V-type proton ATPase subunit d (vma-6) in Neurospora crassa

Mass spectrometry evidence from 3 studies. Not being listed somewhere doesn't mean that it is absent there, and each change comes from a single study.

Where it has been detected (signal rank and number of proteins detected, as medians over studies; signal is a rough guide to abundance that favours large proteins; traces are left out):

conidia | no. 990 of 3600 (1 study)
cultured cells | no. 1300 of 3200 (2 studies, 1200 to 1400)
mycelium | no. 1900 of 3600 (1 study)